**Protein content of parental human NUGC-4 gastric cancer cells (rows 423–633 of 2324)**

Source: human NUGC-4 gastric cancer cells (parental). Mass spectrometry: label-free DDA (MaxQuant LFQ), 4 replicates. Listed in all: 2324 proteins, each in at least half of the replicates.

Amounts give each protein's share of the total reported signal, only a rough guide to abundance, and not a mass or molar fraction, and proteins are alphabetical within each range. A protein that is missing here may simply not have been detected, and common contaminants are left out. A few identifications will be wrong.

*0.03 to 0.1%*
gene	protein id	protein name
ABCE1	P61221	ATP-binding cassette sub-family E member 1
ACAT1	P24752	Acetyl-CoA acetyltransferase, mitochondrial
AGK	Q53H12	Acylglycerol kinase, mitochondrial
AKR1C3	P42330	Aldo-keto reductase family 1 member C3
ALDH1B1	P30837	Aldehyde dehydrogenase X, mitochondrial
ANXA1	P04083	Annexin A1
AP2B1	P63010	AP-2 complex subunit beta
ARCN1	P48444	Coatomer subunit delta
ARL6IP5	O75915	PRA1 family protein 3
ARL8B	Q9NVJ2	ADP-ribosylation factor-like protein 8B
ATAD1	Q8NBU5	Outer mitochondrial transmembrane helix translocase
ATL3	Q6DD88	Atlastin-3
AUP1	Q9Y679	Lipid droplet-regulating VLDL assembly factor AUP1
BAG2	O95816	BAG family molecular chaperone regulator 2
BDH1	Q02338	D-beta-hydroxybutyrate dehydrogenase, mitochondrial
BSG	P35613	Basigin
BZW2	Q9Y6E2	eIF5-mimic protein 1
CACYBP	Q9HB71	Calcyclin-binding protein
CAND1	Q86VP6	Cullin-associated NEDD8-dissociated protein 1
CAPN5	O15484	Calpain-5
CAPZB	P47756	F-actin-capping protein subunit beta
CAT	P04040	Catalase
CCDC51	Q96ER9	Mitochondrial potassium channel
CCT5	P48643	T-complex protein 1 subunit epsilon
CDC42	P60953	Cell division control protein 42 homolog
COLGALT1	Q8NBJ5	Procollagen galactosyltransferase 1
CORO1C	Q9ULV4	Coronin-1C
COX5A	P20674	Cytochrome c oxidase subunit 5A, mitochondrial
CSE1L	P55060	Exportin-2
CTSC	P53634	Dipeptidyl peptidase 1
CTSD	P07339	Cathepsin D
CYFIP1	Q7L576	Cytoplasmic FMR1-interacting protein 1
CYP4F11	Q9HBI6	Cytochrome P450 4F11
DAD1	P61803	Dolichyl-diphosphooligosaccharide--protein glycosyltransferase subunit DAD1
DDX3X	O00571	ATP-dependent RNA helicase DDX3X
DDX6	P26196	Probable ATP-dependent RNA helicase DDX6
DECR1	Q16698	2,4-dienoyl-CoA reductase [(3E)-enoyl-CoA-producing], mitochondrial
DLST	P36957	Dihydrolipoyllysine-residue succinyltransferase component of 2-oxoglutarate dehydrogenase complex, mitochondrial
DNAJC7	Q99615	DnaJ homolog subfamily C member 7
DNM2	P50570	Dynamin-2
DPM1	O60762	Dolichol-phosphate mannosyltransferase subunit 1
DPY19L1	Q2PZI1	Protein C-mannosyl-transferase DPY19L1
EHD1	Q9H4M9	EH domain-containing protein 1
EIF2S3/EIF2S3B	P41091	Eukaryotic translation initiation factor 2 subunit 3
EIF5A/EIF5AL1	P63241	Eukaryotic translation initiation factor 5A-1
EMD	P50402	Emerin
ERLIN1	O75477	Erlin-1
ERLIN2	O94905	Erlin-2
ERP44	Q9BS26	Endoplasmic reticulum resident protein 44
ETF1	P62495	Eukaryotic peptide chain release factor subunit 1
FAR2	Q96K12	Fatty acyl-CoA reductase 2
FARSB	Q9NSD9	Phenylalanine--tRNA ligase beta subunit
FH	P07954	Fumarate hydratase, mitochondrial
FKBP11	Q9NYL4	Peptidyl-prolyl cis-trans isomerase FKBP11
FLOT1	O75955	Flotillin-1
G6PD	P11413	Glucose-6-phosphate 1-dehydrogenase
GART	P22102	Trifunctional purine biosynthetic protein adenosine-3
GFPT1	Q06210	Glutamine--fructose-6-phosphate aminotransferase [isomerizing] 1
GNAS	P63092	Guanine nucleotide-binding protein G(s) subunit alpha isoforms short
GNB2	P62879	Guanine nucleotide-binding protein G(I)/G(S)/G(T) subunit beta-2
GSTK1	Q9Y2Q3	Glutathione S-transferase kappa 1
H1-5	P16401	Histone H1.5
HDLBP	Q00341	Vigilin
HLA-A	P04439	HLA class I histocompatibility antigen, A alpha chain
HSDL2	Q6YN16	Hydroxysteroid dehydrogenase-like protein 2
IDH2	P48735	Isocitrate dehydrogenase [NADP], mitochondrial
IGF2BP3	O00425	Insulin-like growth factor 2 mRNA-binding protein 3
IQGAP1	P46940	Ras GTPase-activating-like protein IQGAP1
ITGB1	P05556	Integrin beta-1
KIF5B	P33176	Kinesin-1 heavy chain
LBR	Q14739	Delta(14)-sterol reductase LBR
LSS	P48449	Lanosterol synthase
MAGT1	Q9H0U3	Dolichyl-diphosphooligosaccharide--protein glycosyltransferase subunit MAGT1
MAP4	P27816	Microtubule-associated protein 4
MCU	Q8NE86	Calcium uniporter protein, mitochondrial
MESD	Q14696	LRP chaperone MESD
MIX23	Q4VC31	Protein MIX23
MYO1D	O94832	Unconventional myosin-Id
NCEH1	Q6PIU2	Neutral cholesterol ester hydrolase 1
NDUFA10	O95299	NADH dehydrogenase [ubiquinone] 1 alpha subcomplex subunit 10, mitochondrial
NDUFA13	Q9P0J0	NADH dehydrogenase [ubiquinone] 1 alpha subcomplex subunit 13
NDUFA7	O95182	NADH dehydrogenase [ubiquinone] 1 alpha subcomplex subunit 7
NDUFB4	O95168	NADH dehydrogenase [ubiquinone] 1 beta subcomplex subunit 4
NDUFB9	Q9Y6M9	NADH dehydrogenase [ubiquinone] 1 beta subcomplex subunit 9
NDUFV1	P49821	NADH dehydrogenase [ubiquinone] flavoprotein 1, mitochondrial
NSDHL	Q15738	Sterol-4-alpha-carboxylate 3-dehydrogenase, decarboxylating
OCIAD1	Q9NX40	OCIA domain-containing protein 1
PCYOX1	Q9UHG3	Prenylcysteine oxidase 1
PGRMC1	O00264	Membrane-associated progesterone receptor component 1
PGRMC2	O15173	Membrane-associated progesterone receptor component 2
PITRM1	Q5JRX3	Presequence protease, mitochondrial
PLS1	Q14651	Plastin-1
PNPT1	Q8TCS8	Polyribonucleotide nucleotidyltransferase 1, mitochondrial
POF1B	Q8WVV4	Protein POF1B
PPIF	P30405	Peptidyl-prolyl cis-trans isomerase F, mitochondrial
PPP1CA	P62136	Serine/threonine-protein phosphatase PP1-alpha catalytic subunit
PRDX2	P32119	Peroxiredoxin-2
PRDX5	P30044	Peroxiredoxin-5, mitochondrial
RAB21	Q9UL25	Ras-related protein Rab-21
RALA	P11233	Ras-related protein Ral-A
RCN1	Q15293	Reticulocalbin-1
RHOA	P61586	Transforming protein RhoA
RHOT2	Q8IXI1	Mitochondrial Rho GTPase 2
RPL10	P27635	Large ribosomal subunit protein uL16
RPL15	P61313	Large ribosomal subunit protein eL15
RPL22	P35268	Large ribosomal subunit protein eL22
RPL26/RPL26L1	P61254	Large ribosomal subunit protein uL24
RPL28	P46779	Large ribosomal subunit protein eL28
RPL31	P62899	Large ribosomal subunit protein eL31
RPL34	P49207	Large ribosomal subunit protein eL34
RPL35A	P18077	Large ribosomal subunit protein eL33
RPL36	Q9Y3U8	Large ribosomal subunit protein eL36
RPLP1	P05386	Large ribosomal subunit protein P1
RPS10/RPS10P5	P46783	Small ribosomal subunit protein eS10
RPS15A	P62244	Small ribosomal subunit protein uS8
RPS18	P62269	Small ribosomal subunit protein uS13
RPS20	P60866	Small ribosomal subunit protein uS10
RPS25	P62851	Small ribosomal subunit protein eS25
RPS26/RPS26P11	P62854	Small ribosomal subunit protein eS26
RPS7	P62081	Small ribosomal subunit protein eS7
S100A14	Q9HCY8	Protein S100-A14
SACM1L	Q9NTJ5	Phosphatidylinositol-3-phosphatase SAC1
SAMM50	Q9Y512	Sorting and assembly machinery component 50 homolog
SAR1A	Q9NR31	Small COPII coat GTPase SAR1A
SARG	Q9BW04	Specifically androgen-regulated gene protein
SCAMP3	O14828	Secretory carrier-associated membrane protein 3
SEC22B	O75396	Vesicle-trafficking protein SEC22b
SEC63	Q9UGP8	Translocation protein SEC63 homolog
SERBP1	Q8NC51	SERPINE1 mRNA-binding protein 1
SFXN3	Q9BWM7	Sideroflexin-3
SLC1A5	Q15758	Neutral amino acid transporter B(0)
SLC25A1	P53007	Tricarboxylate transport protein, mitochondrial
SLC25A4	P12235	ADP/ATP translocase 1
SPCS2	Q15005	Signal peptidase complex subunit 2
SUCLG1	P53597	Succinate--CoA ligase [ADP/GDP-forming] subunit alpha, mitochondrial
SURF4	O15260	Surfeit locus protein 4
TACO1	Q9BSH4	Translational activator of cytochrome c oxidase 1
TALDO1	P37837	Transaldolase
TCIRG1	Q13488	V-type proton ATPase 116 kDa subunit a 3
TCP1	P17987	T-complex protein 1 subunit alpha
TFAM	Q00059	Transcription factor A, mitochondrial
TMCO1	Q9UM00	Calcium load-activated calcium channel
TMEM109	Q9BVC6	Voltage-gated monoatomic cation channel TMEM109
TMPO	P42166	Lamina-associated polypeptide 2, isoform alpha
TMX2	Q9Y320	Thioredoxin-related transmembrane protein 2
TPI1	P60174	Triosephosphate isomerase
TSPO	P30536	Translocator protein
UQCR10	Q9UDW1	Cytochrome b-c1 complex subunit 9
XPO1	O14980	Exportin-1
XRCC5	P13010	X-ray repair cross-complementing protein 5
XRCC6	P12956	X-ray repair cross-complementing protein 6
YKT6	O15498	Synaptobrevin homolog YKT6
YWHAE	P62258	14-3-3 protein epsilon

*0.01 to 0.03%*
gene name	accession	description
ACTR2	P61160	Actin-related protein 2
ALG1	Q9BT22	Chitobiosyldiphosphodolichol beta-mannosyltransferase
ATAD3A	Q9NVI7	ATPase family AAA domain-containing protein 3A
CDV3	Q9UKY7	Protein CDV3 homolog
CHCHD2/CHCHD2P9	Q9Y6H1	Coiled-coil-helix-coiled-coil-helix domain-containing protein 2
CNOT1	A5YKK6	CCR4-NOT transcription complex subunit 1
COMT	P21964	Catechol O-methyltransferase
COPB2	P35606	Coatomer subunit beta'
COX7A2L	O14548	Cytochrome c oxidase subunit 7A2-like, mitochondrial
CYP51A1	Q16850	Lanosterol 14-alpha demethylase
DIAPH1	O60610	Protein diaphanous homolog 1
DNAJA1	P31689	DnaJ homolog subfamily A member 1
DNAJB11	Q9UBS4	DnaJ homolog subfamily B member 11
DNAJC10	Q8IXB1	DnaJ homolog subfamily C member 10
DNM1L	O00429	Dynamin-1-like protein
EDF1	O60869	Endothelial differentiation-related factor 1
EEF1A2	Q05639	Elongation factor 1-alpha 2
EIF3B	P55884	Eukaryotic translation initiation factor 3 subunit B
EIF5B	O60841	Eukaryotic translation initiation factor 5B
EMC2	Q15006	ER membrane protein complex subunit 2
EMC7	Q9NPA0	Endoplasmic reticulum membrane protein complex subunit 7
G3BP1	Q13283	Ras GTPase-activating protein-binding protein 1
GATD3	P0DPI2	Glutamine amidotransferase-like class 1 domain-containing protein 3, mitochondrial
GFM1	Q96RP9	Elongation factor G, mitochondrial
HSD17B10	Q99714	3-hydroxyacyl-CoA dehydrogenase type-2
IVD	P26440	Isovaleryl-CoA dehydrogenase, mitochondrial
LAMTOR3	Q9UHA4	Ragulator complex protein LAMTOR3
LGALS3	P17931	Galectin-3
LYN	P07948	Tyrosine-protein kinase Lyn
MAOB	P27338	Amine oxidase [flavin-containing] B
MMGT1	Q8N4V1	ER membrane protein complex subunit 5
NDUFA12	Q9UI09	NADH dehydrogenase [ubiquinone] 1 alpha subcomplex subunit 12
NDUFA8	P51970	NADH dehydrogenase [ubiquinone] 1 alpha subcomplex subunit 8
NDUFB6	O95139	NADH dehydrogenase [ubiquinone] 1 beta subcomplex subunit 6
NUDC	Q9Y266	Nuclear migration protein nudC
OSBPL8	Q9BZF1	Oxysterol-binding protein-related protein 8
PAK2	Q13177	Serine/threonine-protein kinase PAK 2
PCK2	Q16822	Phosphoenolpyruvate carboxykinase [GTP], mitochondrial
PHGDH	O43175	D-3-phosphoglycerate dehydrogenase
PIGS	Q96S52	GPI-anchor transamidase component PIGS
PNPO	Q9NVS9	Pyridoxine-5'-phosphate oxidase
PRDX6	P30041	Peroxiredoxin-6
PREB	Q9HCU5	Guanine nucleotide-exchange factor SEC12
RCC2	Q9P258	Protein RCC2
RPS28	P62857	Small ribosomal subunit protein eS28
SEC16A	O15027	Protein transport protein Sec16A
SGPL1	O95470	Sphingosine-1-phosphate lyase 1
SLC16A1	P53985	Monocarboxylate transporter 1
SLC35B2	Q8TB61	Adenosine 3'-phospho 5'-phosphosulfate transporter 1
SSR1	P43307	Translocon-associated protein subunit alpha
TIMM44	O43615	Mitochondrial import inner membrane translocase subunit TIM44
TOR1AIP2	Q8NFQ8	Torsin-1A-interacting protein 2
TSFM	P43897	Elongation factor Ts, mitochondrial
TXNDC5	Q8NBS9	Thioredoxin domain-containing protein 5
UQCRFS1	P47985	Cytochrome b-c1 complex subunit Rieske, mitochondrial
UQCRQ	O14949	Cytochrome b-c1 complex subunit 8
VASP	P50552	Vasodilator-stimulated phosphoprotein
YWHAQ	P27348	14-3-3 protein theta